hadB, Subunit of oxygen-sensitive 2-hydroxyisocaproyl-CoA dehydratase B in Clostridioides difficile

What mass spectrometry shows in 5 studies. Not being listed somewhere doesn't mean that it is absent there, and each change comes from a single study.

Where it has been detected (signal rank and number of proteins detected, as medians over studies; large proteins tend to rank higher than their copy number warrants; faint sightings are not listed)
  spores — #19 of 1100 (1 study)
  cultured cells (Clostridioides difficile with Agathobacter rectalis) — #24 of 1700 (1 study)
  cultured cells — #42 of 1600 (3 studies, 36 to 76)

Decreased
  spores of Clostridioides difficile 630 vs vegetative cells of Clostridioides difficile 630 grown in culture; spores vs vegetative cells: 6.6x (n=3)